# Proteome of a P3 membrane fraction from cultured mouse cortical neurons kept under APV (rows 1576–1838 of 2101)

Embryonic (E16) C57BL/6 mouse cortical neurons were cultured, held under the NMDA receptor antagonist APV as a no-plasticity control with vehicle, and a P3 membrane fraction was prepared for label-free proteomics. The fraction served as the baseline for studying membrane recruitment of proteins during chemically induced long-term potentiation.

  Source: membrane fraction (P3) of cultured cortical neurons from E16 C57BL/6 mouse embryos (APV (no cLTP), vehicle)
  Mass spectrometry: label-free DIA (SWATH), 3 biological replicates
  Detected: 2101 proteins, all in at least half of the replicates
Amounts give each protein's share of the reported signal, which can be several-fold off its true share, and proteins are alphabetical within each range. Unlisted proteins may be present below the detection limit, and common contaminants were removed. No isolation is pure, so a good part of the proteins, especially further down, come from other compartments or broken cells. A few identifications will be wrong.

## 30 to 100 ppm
  Aacs, Acetoacetyl-CoA synthetase	known location: cytoplasm and cytosol
  Acin1, Apoptotic chromatin condensation inducer in the nucleus	known location: nucleus and nucleoplasm
  Actn4, Alpha-actinin-4	known location: nucleus and cytoplasm
  Agk, Acylglycerol kinase, mitochondrial	known location: mitochondrion
  Aldh6a1, Methylmalonate-semialdehyde/malonate-semialdehyde dehydrogenase [acylating], mitochondrial	known location: mitochondrion
  Aldh9a1, 4-trimethylaminobutyraldehyde dehydrogenase	known location: cytoplasm and cytosol
  Amer2, APC membrane recruitment protein 2	known location: cell membrane
  Anapc1, Anaphase-promoting complex subunit 1
  Anapc2, Anaphase-promoting complex subunit 2
  Ankfy1, Rabankyrin-5	known location: cytoplasm and endosome membrane
  Anp32b, Acidic leucine-rich nuclear phosphoprotein 32 family member B	known location: nucleus
  Ap1s2, AP-1 complex subunit sigma-2	known location: Golgi and cytoplasmic vesicle membrane
  Arf6, ADP-ribosylation factor 6	known location: cytoplasm and cytosol
  Arhgef11, Rho guanine nucleotide exchange factor 11
  Arl6ip1, ADP-ribosylation factor-like protein 6-interacting protein 1	known location: endomembrane system and endoplasmic reticulum
  Asl, Argininosuccinate lyase
  Atad1, Outer mitochondrial transmembrane helix translocase	known location: mitochondrion and peroxisome
  Atp5pb, ATP synthase peripheral stalk subunit b, mitochondrial	known location: mitochondrion
  Atp6v1g1, V-type proton ATPase subunit G 1	known location: apical cell membrane
  Atxn2, Ataxin-2	known location: cytoplasm
  Bax, Apoptosis regulator BAX	known location: mitochondrion and cytoplasm
  Bri3bp, BRI3-binding protein	known location: mitochondrion
  Brsk1, Serine/threonine-protein kinase BRSK1	known location: cytoplasm and nucleus
  Bscl2, Seipin	known location: endoplasmic reticulum and lipid droplet
  Cab39, Calcium-binding protein 39	known location: cytoplasm
  Cacna2d3, Voltage-dependent calcium channel subunit alpha-2/delta-3	known location: membrane
  Cacybp, Calcyclin-binding protein	known location: nucleus and cytoplasm
  Cadm1, Cell adhesion molecule 1	known location: cell membrane and synaptic cell membrane
  Camk4, Calcium/calmodulin-dependent protein kinase type IV	known location: cytoplasm and nucleus
  Camkk2, Calcium/calmodulin-dependent protein kinase kinase 2	known location: nucleus and cytoplasm
  Camsap3, Calmodulin-regulated spectrin-associated protein 3	known location: cytoplasm and cytoskeleton
  Cep170b, Centrosomal protein of 170 kDa protein B	known location: cytoplasm and cytoskeleton
  Chmp1b2, Charged multivesicular body protein 1B2	known location: cytoplasm and cytosol
  Chp1, Calcineurin B homologous protein 1	known location: nucleus and cytoplasm
  Clip2, CAP-Gly domain-containing linker protein 2	known location: cytoplasm and cytoskeleton
  Cnot10, CCR4-NOT transcription complex subunit 10	known location: cytoplasm and nucleus
  Coasy, Bifunctional coenzyme A synthase	known location: cytoplasm and mitochondrion
  Commd3, COMM domain-containing protein 3	known location: cytoplasm and nucleus
  Cope, Coatomer subunit epsilon	known location: cytoplasm and Golgi
  Coro2a, Coronin-2A
  Cpne2, Copine-2	known location: cytoplasm and nucleus
  Crtac1, Cartilage acidic protein 1	known location: secreted and extracellular space
  Csnk1d/Csnk1e, Casein kinase I isoform delta	known location: cytoplasm and nucleus
  Cspg4, Chondroitin sulfate proteoglycan 4	known location: cell membrane and apical cell membrane
  Ctbp1, C-terminal-binding protein 1	known location: cytoplasm and nucleus
  Ctsa, Lysosomal protective protein	known location: lysosome
  Cyb5a, Cytochrome b5	known location: endoplasmic reticulum and microsome membrane
  Cyb5b, Cytochrome b5 type B	known location: mitochondrion
  Cyfip1, Cytoplasmic FMR1-interacting protein 1	known location: cytoplasm and perinuclear region
  Dcaf7, DDB1- and CUL4-associated factor 7	known location: cytoplasm and nucleus
  Dctn6, Dynactin subunit 6	known location: cytoplasm and cytoskeleton
  Ddt, D-dopachrome decarboxylase	known location: cytoplasm
  Dgkb, Diacylglycerol kinase beta	known location: postsynaptic cell membrane and cell membrane
  Dhrs7b, Dehydrogenase/reductase SDR family member 7B	known location: endoplasmic reticulum
  Dhx29, ATP-dependent RNA helicase DHX29	known location: cytoplasm
  Diras1, GTP-binding protein Di-Ras1	known location: cell membrane
  Dnajc13, DnaJ heat shock protein family (Hsp40) member C13
  Dnajc7, DnaJ homolog subfamily C member 7	known location: cytoplasm and nucleus
  Dnm2, Dynamin-2	known location: cytoplasm and cytoskeleton
  Dst, Dystonin	known location: cytoplasm and cytoskeleton
  Efhd2, EF-hand domain-containing protein D2	known location: membrane raft
  Eif2b2, Translation initiation factor eIF2B subunit beta	known location: cytoplasm and cytosol
  Eif2b3, Translation initiation factor eIF2B subunit gamma
  Elavl4, ELAV-like protein 4	known location: cytoplasm and perikaryon
  Emc2, ER membrane protein complex subunit 2	known location: endoplasmic reticulum
  Emc7, Endoplasmic reticulum membrane protein complex subunit 7	known location: endoplasmic reticulum
  Emd, Emerin	known location: nucleus
  Epn1, Epsin-1	known location: cytoplasm and cell membrane
  Ewsr1, RNA-binding protein EWS	known location: nucleus and cytoplasm
  Exoc2, Exocyst complex component 2	known location: midbody and midbody ring
  Exoc4, Exocyst complex component 4	known location: midbody and midbody ring
  Exoc8, Exocyst complex component 8	known location: cytoplasm and perinuclear region
  Fads1, Acyl-CoA (8-3)-desaturase	known location: endoplasmic reticulum and mitochondrion
  Faf2, FAS-associated factor 2	known location: cytoplasm and lipid droplet
  Fam168a, Protein FAM168A
  Fam177a1, Protein FAM177A1
  Fbxl16, F-box/LRR-repeat protein 16
  Fhip1b, FHF complex subunit HOOK-interacting protein 1B
  Fhl1, Four and a half LIM domains protein 1	known location: cytoplasm and nucleus
  Flii, Protein flightless-1 homolog	known location: nucleus and cytoplasm
  Fmnl2, Formin-like protein 2
  Fyn, Tyrosine-protein kinase Fyn	known location: cytoplasm and nucleus
  Gabbr2, Gamma-aminobutyric acid type B receptor subunit 2	known location: cell membrane and postsynaptic cell membrane
  Gcdh, Glutaryl-CoA dehydrogenase, mitochondrial	known location: mitochondrion
  Gfod1, Glucose-fructose oxidoreductase domain-containing protein 1	known location: secreted
  Glg1, Golgi apparatus protein 1	known location: cell membrane and Golgi
  Gmppb, Mannose-1-phosphate guanylyltransferase catalytic subunit beta	known location: cytoplasm
  Gne, Bifunctional UDP-N-acetylglucosamine 2-epimerase/N-acetylmannosamine kinase	known location: cytoplasm and cytosol
  Gnl1, Guanine nucleotide-binding protein-like 1
  Gsta4, Glutathione S-transferase A4	known location: cytoplasm
  Gstm5, Glutathione S-transferase Mu 5	known location: cytoplasm
  Hap1, Huntingtin-associated protein 1	known location: cytoplasm and presynapse
  Hdac2, Histone deacetylase 2	known location: nucleus and cytoplasm
  Hectd4, HECT domain E3 ubiquitin protein ligase 4
  Hm13, Signal peptide peptidase	known location: endoplasmic reticulum and membrane
  Hmgb1, High mobility group protein B1	known location: nucleus and cytoplasm
  Hmgb2, High mobility group protein B2	known location: nucleus and chromosome
  Hnrnpul1, Heterogeneous nuclear ribonucleoprotein U-like protein 1	known location: nucleus
  Homer1, Homer protein homolog 1	known location: cytoplasm and postsynaptic density
  Hook3, Protein Hook homolog 3	known location: cytoplasm and cytoskeleton
  Htra1, Serine protease HTRA1	known location: cell membrane and secreted
  Ids, Iduronate 2-sulfatase	known location: lysosome
  Immt, MICOS complex subunit Mic60	known location: mitochondrion
  Ipo11, Importin-11	known location: cytoplasm and nucleus
  Ist1, IST1 homolog	known location: cytoplasmic vesicle and cytoplasm
  Itgav, Integrin alpha-V	known location: cell membrane and cell junction
  Kbtbd11, Kelch repeat and BTB domain-containing protein 11
  Kcnma1, Calcium-activated potassium channel subunit alpha-1	known location: cell membrane
  Kctd12, BTB/POZ domain-containing protein KCTD12	known location: presynaptic cell membrane and postsynaptic cell membrane
  Kifbp, KIF-binding protein	known location: cytoplasm and cytoskeleton
  Kpna6, Importin subunit alpha-7	known location: cytoplasm
  Lamtor2, Ragulator complex protein LAMTOR2	known location: late endosome membrane and lysosome
  Larp4, La-related protein 4	known location: cytoplasm and stress granule
  Lman2l, VIP36-like protein	known location: endoplasmic reticulum and Golgi
  Lonp1, Lon protease homolog, mitochondrial	known location: mitochondrion
  Lpcat1, Lysophosphatidylcholine acyltransferase 1	known location: endoplasmic reticulum and Golgi
  Lrpap1, Alpha-2-macroglobulin receptor-associated protein	known location: rough endoplasmic reticulum lumen and endoplasmic reticulum
  Lrpprc, Leucine-rich PPR motif-containing protein, mitochondrial	known location: mitochondrion and nucleus
  Ltn1, E3 ubiquitin-protein ligase listerin	known location: cytoplasm and cytosol
  Maoa, Amine oxidase [flavin-containing] A	known location: mitochondrion
  Map2k4, Dual specificity mitogen-activated protein kinase kinase 4	known location: cytoplasm and nucleus
  Map2k6, Dual specificity mitogen-activated protein kinase kinase 6	known location: nucleus and cytoplasm
  Map7, Ensconsin	known location: cytoplasm and perinuclear region
  Marcks, Myristoylated alanine-rich C-kinase substrate	known location: cell membrane and cytoplasm
  Mat2a, S-adenosylmethionine synthase isoform type-2
  Mcm4, DNA replication licensing factor MCM4	known location: nucleus and chromosome
  Mms19, MMS19 nucleotide excision repair protein homolog	known location: nucleus and cytoplasm
  Mogs, Mannosyl-oligosaccharide glucosidase	known location: endoplasmic reticulum
  Mras, Ras-related protein M-Ras	known location: cell membrane
  Mrpl17, Large ribosomal subunit protein bL17m	known location: mitochondrion
  Mrto4, mRNA turnover protein 4 homolog	known location: nucleus and nucleolus
  Mtmr2, Phosphatidylinositol-3,5-bisphosphate 3-phosphatase MTMR2	known location: cytoplasm and early endosome membrane
  Ncs1, Neuronal calcium sensor 1	known location: Golgi and postsynaptic density
  Ndufb10, NADH dehydrogenase [ubiquinone] 1 beta subcomplex subunit 10	known location: mitochondrion
  Ndufb9, NADH dehydrogenase [ubiquinone] 1 beta subcomplex subunit 9	known location: mitochondrion
  Nf1, Neurofibromin	known location: nucleus and nucleolus
  Nif3l1, NIF3-like protein 1	known location: cytoplasm and nucleus
  Nit1, Deaminated glutathione amidase	known location: mitochondrion and cytoplasm
  Nrdc, Nardilysin	known location: mitochondrion and cell projection
  Nt5c2, Cytosolic purine 5'-nucleotidase	known location: cytoplasm and cytosol
  Nt5dc3, 5'-nucleotidase domain-containing protein 3
  Nucb1, Nucleobindin-1	known location: Golgi and cytoplasm
  Nwd2, NACHT and WD repeat domain-containing protein 2
  Osbpl2, Oxysterol-binding protein-related protein 2	known location: cytoplasm and cytosol
  Osbpl9, Oxysterol-binding protein-related protein 9	known location: late endosome membrane and Golgi
  Otud6b, Deubiquitinase OTUD6B
  Pak2, Serine/threonine-protein kinase PAK 2	known location: cytoplasm and nucleus
  Papss1, Bifunctional 3'-phosphoadenosine 5'-phosphosulfate synthase 1
  Parp1, Poly [ADP-ribose] polymerase 1	known location: chromosome and nucleus
  Pcbp4, Poly(rC)-binding protein 4	known location: cytoplasm
  Pcdhga4, Protocadherin gamma-A4	known location: cell membrane
  Pdcd4, Programmed cell death protein 4	known location: nucleus and cytoplasm
  Pdia4, Protein disulfide-isomerase A4	known location: endoplasmic reticulum and melanosome
  Pdxdc1, Pyridoxal-dependent decarboxylase domain-containing protein 1
  Pdzd8, PDZ domain-containing protein 8	known location: endoplasmic reticulum
  Pef1, Peflin	known location: cytoplasm and endoplasmic reticulum
  Pex19, Peroxisomal biogenesis factor 19	known location: cytoplasm and peroxisome
  Pgls, 6-phosphogluconolactonase	known location: cytoplasm
  Pgp, Glycerol-3-phosphate phosphatase
  Phka1, Phosphorylase b kinase regulatory subunit alpha, skeletal muscle isoform	known location: cell membrane
  Phkb, Phosphorylase b kinase regulatory subunit beta	known location: cell membrane
  Pik3c3, Phosphatidylinositol 3-kinase catalytic subunit type 3	known location: midbody and late endosome
  Pitpnm2, Membrane-associated phosphatidylinositol transfer protein 2	known location: endomembrane system and cytoplasm
  Pla2g15, Lysosomal phospholipase A and acyltransferase	known location: secreted and lysosome
  Plppr4, Phospholipid phosphatase-related protein type 4	known location: postsynaptic density membrane
  Pomgnt2, Protein O-linked-mannose beta-1,4-N-acetylglucosaminyltransferase 2	known location: endoplasmic reticulum
  Pop1, Processing of 1, ribonuclease P/MRP family, (S. cerevisiae)
  Ppp1r12a, Protein phosphatase 1 regulatory subunit 12A	known location: cytoplasm and cytoskeleton
  Prpf8, Pre-mRNA-processing-splicing factor 8	known location: nucleus
  Prrc2b, Protein PRRC2B
  Prrc2c, Protein PRRC2C	known location: cytoplasm and stress granule
  Psip1, PC4 and SFRS1-interacting protein	known location: nucleus
  Ptcd3, Small ribosomal subunit protein mS39	known location: mitochondrion
  Ptn, Pleiotrophin	known location: secreted
  Ptp4a1, Protein tyrosine phosphatase type IVA 1	known location: cell membrane and early endosome
  Pum1, Pumilio homolog 1	known location: cytoplasm and p-body
  Pum2, Pumilio homolog 2	known location: cytoplasm and cytoplasmic granule
  Rab3c, Ras-related protein Rab-3C	known location: cell membrane
  Rab4a, Ras-related protein Rab-4A	known location: membrane and cytoplasm
  Rabgap1, Rab GTPase-activating protein 1	known location: cytoplasm and cytosol
  Rapgef2, Rap guanine nucleotide exchange factor 2	known location: cytoplasm and perinuclear region
  Rasgrp2, RAS guanyl-releasing protein 2	known location: cytoplasm and cytosol
  Rbfox3, RNA binding protein fox-1 homolog 3	known location: nucleus and cytoplasm
  Reep1, Receptor expression-enhancing protein 1	known location: membrane and mitochondrion
  Rhof, Rho-related GTP-binding protein RhoF	known location: cell membrane and cytoplasm
  Ric8a, Chaperone Ric-8A	known location: cytoplasm and cell cortex
  Rmc1, Regulator of MON1-CCZ1 complex	known location: lysosome and late endosome membrane
  Rnmt, mRNA cap guanine-N(7) methyltransferase	known location: nucleus
  Rnpep, Aminopeptidase B	known location: secreted
  Rragc, Ras-related GTP-binding protein C	known location: cytoplasm and nucleus
  Rsu1, Ras suppressor protein 1
  Sae1, SUMO-activating enzyme subunit 1	known location: nucleus
  Sarnp, SAP domain-containing ribonucleoprotein	known location: nucleus
  Sart3, Spliceosome associated factor 3, U4/U6 recycling protein	known location: nucleus and nucleoplasm
  Scamp3, Secretory carrier-associated membrane protein 3	known location: membrane
  Sephs1, Selenide, water dikinase 1	known location: cell membrane and nucleus
  Setd3, Actin-histidine N-methyltransferase	known location: cytoplasm and nucleus
  Sez6l2, Seizure 6-like protein 2	known location: cell membrane and endoplasmic reticulum
  Sf3a3, Splicing factor 3A subunit 3	known location: nucleus
  Sgpl1, Sphingosine-1-phosphate lyase 1	known location: endoplasmic reticulum
  Sh3pxd2b/Sh3pxd2a, SH3 and PX domain-containing protein 2B	known location: cytoplasm and cell projection
  Shank2, SH3 and multiple ankyrin repeat domains protein 2	known location: apical cell membrane and cytoplasm
  Sipa1l1, Signal-induced proliferation-associated 1-like protein 1	known location: cytoplasm and cytoskeleton
  Slc11a2, Natural resistance-associated macrophage protein 2	known location: Golgi and early endosome membrane
  Slc12a9, Solute carrier family 12 member 9	known location: cell membrane and lysosome
  Slc16a1, Monocarboxylate transporter 1	known location: cell membrane and basolateral cell membrane
  Slc25a22, Mitochondrial glutamate carrier 1	known location: mitochondrion
  Slc27a1, Long-chain fatty acid transport protein 1	known location: cell membrane and mitochondrion
  Slc6a7, Sodium-dependent proline transporter	known location: synaptic cell membrane
  Slc9a6, Sodium/hydrogen exchanger 6	known location: endosome membrane and recycling endosome membrane
  Smpd3, Sphingomyelin phosphodiesterase 3	known location: Golgi and cell membrane
  Snx5, Sorting nexin-5	known location: endosome and early endosome
  Sphk2, Sphingosine kinase 2	known location: lysosome and cytoplasm
  Sqstm1, Sequestosome-1	known location: cytoplasmic vesicle and autophagosome
  Srgap2, SLIT-ROBO Rho GTPase-activating protein 2	known location: cell membrane and cell projection
  Srp14, Signal recognition particle 14 kDa protein	known location: cytoplasm
  Srpk2, SRSF protein kinase 2	known location: cytoplasm and nucleus
  Srrm2, Serine/arginine repetitive matrix protein 2	known location: nucleus
  Sub1, Activated RNA polymerase II transcriptional coactivator p15	known location: nucleus
  Synpo, Synaptopodin	known location: cytoplasm and cytoskeleton
  Tagln3, Transgelin-3
  Taldo1, Transaldolase	known location: nucleus and cytoplasm
  Tanc2, Protein TANC2	known location: cell projection and dendritic spine
  Tbc1d5, TBC1 domain family member 5	known location: endosome membrane and cytoplasmic vesicle
  Tcerg1, Transcription elongation regulator 1	known location: nucleus
  Tia1/Tial1, Cytotoxic granule associated RNA binding protein TIA1	known location: nucleus and cytoplasm
  Timm13, Mitochondrial import inner membrane translocase subunit Tim13	known location: mitochondrion
  Tm9sf2, Transmembrane 9 superfamily member 2	known location: endosome membrane and Golgi
  Tm9sf3, Transmembrane 9 superfamily member 3	known location: membrane
  Tmed7, Transmembrane emp24 domain-containing protein 7
  Tomm70, Mitochondrial import receptor subunit TOM70	known location: mitochondrion
  Top2a/Top2b, DNA topoisomerase 2-alpha	known location: cytoplasm and nucleus
  Top2b, DNA topoisomerase 2-beta	known location: nucleus and nucleolus
  Trappc11, Trafficking protein particle complex subunit 11	known location: Golgi
  Trim32, E3 ubiquitin-protein ligase TRIM32	known location: cytoplasm
  Tsg101, Tumor susceptibility gene 101 protein	known location: cytoplasm and early endosome membrane
  Tsn, Translin	known location: cytoplasm and nucleus
  Tsnax, Translin-associated protein X	known location: cytoplasm and perinuclear region
  Ttc3, E3 ubiquitin-protein ligase TTC3	known location: nucleus and cytoplasm
  Ttyh3, Protein tweety homolog 3	known location: cell membrane
  Txndc5, Thioredoxin domain-containing protein 5	known location: endoplasmic reticulum
  U2af1, Splicing factor U2AF 35 kDa subunit	known location: nucleus
  Ube2i, SUMO-conjugating enzyme UBC9	known location: nucleus and cytoplasm
  Ube2z, Ubiquitin-conjugating enzyme E2 Z	known location: cytoplasm and nucleus
  Ube4a, Ubiquitin conjugation factor E4 A	known location: cytoplasm
  Ube4b, Ubiquitin conjugation factor E4 B	known location: cytoplasm and nucleus
  Ubl4a, Ubiquitin-like protein 4A	known location: cytoplasm and cytosol
  Ubqln1, Ubiquilin-1	known location: nucleus and cytoplasm
  Ubr5, E3 ubiquitin-protein ligase UBR5	known location: nucleus and cytoplasm
  Uqcr10, Cytochrome b-c1 complex subunit 9	known location: mitochondrion
  Uqcrfs1, Cytochrome b-c1 complex subunit Rieske, mitochondrial	known location: mitochondrion
  Usp24, Ubiquitin carboxyl-terminal hydrolase 24
  Vat1l, Synaptic vesicle membrane protein VAT-1 homolog-like
  Vps13c, Intermembrane lipid transfer protein VPS13C	known location: mitochondrion and lipid droplet
  Vps36, Vacuolar protein-sorting-associated protein 36	known location: cytoplasm and endosome
  Wdr13, WD repeat-containing protein 13	known location: nucleus
  Wrnip1, ATPase WRNIP1	known location: nucleus and cytoplasm
  Xpo5, Exportin-5	known location: nucleus and cytoplasm
  Xrn2, 5'-3' exoribonuclease 2	known location: nucleus and nucleolus
  Yipf4, Protein YIPF4	known location: Golgi
  Zmpste24, CAAX prenyl protease 1 homolog	known location: endoplasmic reticulum and nucleus
  Zranb2, Zinc finger Ran-binding domain-containing protein 2	known location: nucleus
  Zzef1, Zinc finger ZZ-type and EF-hand domain-containing protein 1